**Plexin domain containing 2 (PLXDC2) in Canis lupus**

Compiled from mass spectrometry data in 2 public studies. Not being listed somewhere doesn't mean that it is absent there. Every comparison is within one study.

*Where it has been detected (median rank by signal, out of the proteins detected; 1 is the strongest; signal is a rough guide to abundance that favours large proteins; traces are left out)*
  cerebrospinal fluid — #280 of 1000 (1 study)
  endothelial colony-forming cells — #4700 of 7200 (1 study)

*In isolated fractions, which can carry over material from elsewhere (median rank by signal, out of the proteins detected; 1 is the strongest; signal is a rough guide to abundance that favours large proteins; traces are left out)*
  cerebrospinal fluid, SEC fraction 5 — #160 of 1200 (1 study)
  cerebrospinal fluid, depleted of abundant proteins — #250 of 1100 (1 study)
  cerebrospinal fluid, SEC fraction 4 — #250 of 1100 (1 study)

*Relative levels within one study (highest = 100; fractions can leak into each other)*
  fractions of cerebrospinal fluid: SEC fraction 5 100, depleted of abundant proteins 64, SEC fraction 4 53, whole 51, down to extracellular vesicles 38

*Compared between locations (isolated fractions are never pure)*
  SEC fraction 3 vs SEC fraction 5 [pooled cerebrospinal fluid from dogs]: 3.2-fold lower (n=3)